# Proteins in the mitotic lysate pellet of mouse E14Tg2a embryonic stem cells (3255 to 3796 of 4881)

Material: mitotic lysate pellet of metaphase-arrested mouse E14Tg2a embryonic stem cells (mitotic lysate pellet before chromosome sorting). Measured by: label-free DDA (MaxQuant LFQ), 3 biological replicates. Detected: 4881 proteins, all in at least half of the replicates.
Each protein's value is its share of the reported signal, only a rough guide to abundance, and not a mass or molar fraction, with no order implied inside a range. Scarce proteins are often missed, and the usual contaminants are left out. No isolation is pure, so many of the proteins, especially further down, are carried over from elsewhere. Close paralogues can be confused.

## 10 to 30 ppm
  Aaas
  Aar2
  Aarsd1
  Aasdhppt
  Abhd12
  Acadvl
  Acot1
  Acsf2
  Adck1
  Add1
  Airim
  Anxa3
  Ap3m1
  Arhgef17
  Armc8
  Ate1
  Atf7ip
  Atp5mg
  Aven
  Banp
  Bid
  Bpnt1
  Brca1
  Bri3bp
  Brk1
  Bud13
  Bud31
  Cand2
  Capg
  Cc2d1a
  Cc2d2a
  Ccdc43
  Ccdc85c
  Ccnt1
  Cdc45
  Cdk2
  Cdk5rap1
  Cenpu
  Cep135
  Cep350
  Cep95
  Chchd5
  Chek1
  Cic
  Ckap2l
  Clk1
  Cog5
  Cog7
  Commd3
  Cops7b
  Coq5
  Cpt1a
  Cripto
  Csnk1e
  Cwc15
  Cwf19l1
  Dbr1
  Ddah2
  Dennd10
  Depdc1a
  Dera
  Dlc1
  Dna2
  Dnajc5
  Dpp9
  Dtd2
  Ecsit
  Elp4
  Ep300
  Eps15
  Eps8
  Erf
  Esyt2
  Exosc2
  Fads2
  Fam76b
  Fastkd2
  Fignl1
  Fkbp11
  Fnbp4
  Gadd45gip1
  Gale
  Gbx2
  Gemin6
  Gga3
  Gins2
  Gmnn
  Gnpat
  Golga5
  Gosr2
  Gpatch1
  Gpbp1
  Grb7
  Haus2
  Hdhd2
  Helz
  Hk1
  Hm13
  Hmgn1
  Htra1
  Ibtk
  IntS13
  Ints14
  Ints2
  Ints7
  Iqcb1
  Irf2bp1
  Irf2bp2
  Irf3
  Iws1
  Kif7
  Klhdc4
  Kmt2b
  L2hgdh
  Lamtor5
  Lgals3
  Lsm7
  Map7d1
  Mccc1
  Mdp1
  Med17
  Med19
  Mettl1
  Mis12
  Mllt10
  Mrpl19
  Mrpl30
  Mrpl42
  Mrpl50
  Mrpl55
  Mrps15
  Mrps25
  Mrps26
  Mtr
  N4bp1
  Naa20
  Naa30
  Nbr1
  Ndufa12
  Ndufaf6
  Ndufb3
  Ndufb8
  Ndufs8
  Nexn
  Nfyc
  Nhlrc2
  Nmnat1
  Nop10
  Nostrin
  Nrbp1
  Nt5c2
  Nubp1
  Oard1
  Pak1
  Parvb
  Pcid2
  Pdcd4
  Pdgfra
  Peak1
  Pecam1
  Pef1
  Pi4k2a
  Pik3c3
  Pin4
  Pip4k2b
  Pir
  Pkn2
  Plcg2
  Poc5
  Polr2h
  Pom121
  Pop4
  Ppil2
  Ppme1
  Ppp1r14b
  Ppp2r5a
  Ppp6r1
  Prkaca
  Prorp
  Prr12
  Prrc1
  Psmd10
  Psph
  Ptpn11
  Ptpn13
  Ptprk
  Pycard
  Pycr3
  Rab11fip1
  Rab4a
  Rab5a
  Rap2b
  Rbm12b2/Rbm12b1
  Rbm33
  Rcor1/Rcor3
  Rdh11
  Reps1
  Rexo2
  Rmi1
  Rnf138
  Rnf20
  Rnf214
  Rnpep
  Rpp38
  Rwdd4
  Scamp2
  Sdhaf2
  Sec11a
  Sec24a
  Sec62
  Sgf29
  Slc1a5
  Slc25a20
  Slc25a22
  Slc35f2
  Smad4
  Smc6
  Snip1
  Snrpb/Snrpn
  Spag9
  Spcs1
  Srgap2
  Sri
  Ss18
  Stk38
  Stx5
  Sumf2
  Taco1
  Taf9/Taf9b
  Tbcd
  Tead1/Tead3
  Thy1
  Timm10
  Tk1
  Tln2
  Tm9sf4
  Tmeff1
  Tmx3
  Traf7
  Trappc3
  Trim37
  Triobp
  Trmt10a
  Ttc39b
  Ttc4
  Ttc5
  Ube2q1
  Ubfd1
  Usf1
  Usp22/Usp27x
  Usp24
  Uxt
  Vps33a
  Vps4a
  Vps52
  Vwa8
  Wdr11
  Zbtb43
  Zcchc7
  Zcchc9
  Zfp36l1
  Zfp42
  Znf451
  Znf830
  Zng1

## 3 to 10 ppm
  Abcc5
  Abhd11
  Abi1
  Abl2
  Acad10
  Acadsb
  Acsf3
  Acyp1
  Adam19
  Adgre5
  Agpat5
  Ahcyl1
  Aim2
  Aldh16a1
  Amotl2
  Ampd2
  Anapc7
  Ankmy2
  Apeh
  Apoo
  Arhgap17
  Arhgef18
  Arid2
  Arl1
  Atg3
  Bach1
  Bag1
  Bap1
  Bcl7c
  Bnc2
  Brd8
  Capn1
  Carmil1
  Ccdc127
  Ccdc18
  Ccdc22
  Cd151
  Cdc42ep4
  Cdh3
  Cemip2
  Cenph
  Cep164
  Cep290
  Cep97
  Cfap20
  Chchd1
  Ckmt1
  Cldnd1
  Clk2
  Coasy
  Coq3
  Coq6
  Crot
  Cryab
  Cstf2t
  Ctu1
  Custos
  Dab2ip
  Dag1
  Dcun1d5
  Decr1
  Dennd4c
  Dhtkd1
  Dhx33
  Dis3l2
  Dmtn
  Dnaaf10
  Dnajc17
  Dph5
  Dusp12
  Efhd2
  Emc7
  Ercc3
  Ergic2
  Erlin1
  Esco2
  Exoc8
  Eya3
  F11r
  Fah
  Fam162a
  Fbxo46
  Fbxw8
  Fdx1
  Fhip2a
  Fhl1
  Fkbp15
  Fntb
  Foxred1
  Fyttd1
  Gba1
  Gins4
  Gjc1
  Gkap1
  Gli2
  Gnpnat1
  Gns
  Golm1
  Golph3
  Gpx7
  Grcc10
  Grpel2
  Gse1
  Gsk3a
  Gtf2a1
  Gys1
  Hars2
  Haus8
  Heatr5b
  Hexb
  Hmgcl
  Hmgn5
  Ice2
  Ifrd1
  Impact
  Inip
  Ints12
  Ints5
  Ipo8
  Jak3
  Jun
  Kat5
  Kcmf1
  Kctd10
  Kctd20
  Kdm5a
  Klc1
  Klf4
  Ldlr
  Lefty2/Lefty1
  Leng8
  Lgals9
  Llgl1
  Lrch2
  Lrrc57
  Maff
  Map1a
  Map3k4
  Mapkap1
  Mastl
  Mccc2
  Mcrip1
  Mcu
  Mecr
  Med22
  Med23
  Med8
  Mindy1
  Mipep
  Mrps14
  Mterf1a/Mterf1b
  Mtfr2
  Mtif2
  Mtmr9
  Mul1
  Myo5b
  Myo9a
  Nelfa
  Nf1
  Nfkb1
  Nhsl3
  Nnt
  Nol12
  Nudt1
  Nudt2
  Nup210
  Nynrin
  Obscn
  Orc6
  Pard6b
  Pcbp4
  Pdcl
  Pdrg1
  Pdxk
  Pdzd8
  Pea15
  Pepd
  Pex10
  Phc1
  Phf10
  Phf11
  Phldb2
  Phrf1
  Pip4k2c
  Pitpna
  Plekhf2
  Plet1
  Pls1
  Polr1h
  Polr2l
  Polr3d
  Ppm1f
  Ppp1r12c
  Ppp2r5e
  Ppp3r1
  Ppp4c
  Prkab1
  Psmg2
  Ptgfrn
  Ptpn1
  Ptpn21
  Ptpn3
  Rab21
  Rabep2
  Rabgap1
  Rad1
  Ranbp10
  Rap2c
  Rchy1
  Rer1
  Rimoc1
  Ripk3
  Rlim
  Rnf169
  Rnf25
  Rnf31
  Rnf41
  Rpap2
  Rprd2
  Rrp36
  Rybp
  Sap130
  Scaf1
  Sec61g
  Sec63
  Senp1
  Sh3glb1
  Slc39a4
  Smg5
  Sp1
  Spg7
  Sra1
  Strip1
  Strn
  Stx7
  Stx8
  Styxl2
  Sulf2
  Surf1
  Taf1a
  Tango6
  Tbc1d13
  Tbl2
  Tdp1
  Tfpi
  Timm17b
  Tkfc
  Tmem109
  Tmem165
  Tmem201
  Tmem59
  Tmod2
  Toe1
  Tox4
  Trip4
  Trub1
  Tsc2
  Tsen34
  Tut4
  Tut7
  Ube2g1
  Ubl5
  Ubl7
  Usp36
  Utp14b
  Vps11
  Wbp2
  Wrap53
  Xpnpep3
  Xrn1
  Zdhhc13
  Zfp37
  Zfp809
  Zic3/Zic1
  Znf24
  Znf428
  Znf516